Rattus norvegicus Protein Rnf11l2 (Rnf11l1) [A0A0G2JZP9]

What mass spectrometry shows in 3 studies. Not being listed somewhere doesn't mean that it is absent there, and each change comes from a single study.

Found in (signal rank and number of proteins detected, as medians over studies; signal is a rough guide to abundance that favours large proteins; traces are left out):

• neurointermediate lobe of pituitary — #4100 of 7300 (2 studies, 3700 to 4400)

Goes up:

• membrane-enriched fraction of rat L6 myoblast cell line differentiated into myotubes; 1 day of differentiation vs undifferentiated myoblasts: 1.8x (n=3)
• membrane-enriched fraction of rat L6 myoblast cell line differentiated into myotubes; 3 days of differentiation vs undifferentiated myoblasts: 1.8x (n=3)

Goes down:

• membrane-enriched fraction of rat L6 myoblast cell line differentiated into myotubes; 7-day myotubes vs undifferentiated myoblasts: 1.3x (n=3)